# Macaca mulatta Small ribosomal subunit protein eS10 (NUDT3)

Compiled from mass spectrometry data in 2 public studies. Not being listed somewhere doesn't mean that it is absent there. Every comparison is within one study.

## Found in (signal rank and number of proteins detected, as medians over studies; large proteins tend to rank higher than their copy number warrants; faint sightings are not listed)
• pancreas	no. 280 of 5300 (1 study)
• skin of back	no. 490 of 5300 (1 study)
• duodenum	no. 550 of 5900 (1 study)
• adrenal gland	no. 640 of 7100 (1 study)
• ileocecum	no. 640 of 5300 (1 study)
• stomach	no. 770 of 6600 (1 study)
• cecum	no. 780 of 6500 (1 study)
• pituitary gland	no. 850 of 7200 (1 study)
• superior temporal gyrus	no. 820 of 6000 (1 study)
• fallopian tube	no. 880 of 6400 (1 study)
• thyroid gland	no. 800 of 5000 (1 study)
• hippocampus	no. 880 of 5800 (1 study)
• hypothalamus	no. 960 of 6100 (1 study)
• uterus	no. 880 of 4800 (1 study)
• frontal pole	no. 1000 of 6000 (1 study)
• ovary	no. 900 of 4400 (1 study)
• liver	no. 1000 of 4900 (1 study)
• supramarginal gyrus	no. 1200 of 6200 (1 study)
• spleen	no. 1200 of 6400 (1 study)
• facial skin	no. 890 of 3400 (1 study)
• lung	no. 1300 of 6200 (1 study)
• aortic arch	no. 1200 of 4800 (1 study)
• carotid artery	no. 1100 of 4500 (1 study)
• kidney	no. 1400 of 5900 (1 study)
• skeletal muscle	no. 870 of 2000 (1 study)
• thymus	no. 1700 of 6800 (1 study)
• heart	no. 1200 of 3300 (1 study)
• femoral artery	no. 1200 of 3500 (1 study)
• entorhinal cortex	no. 790 of 1300 (1 study)
• femoral vein	no. 1700 of 3300 (1 study)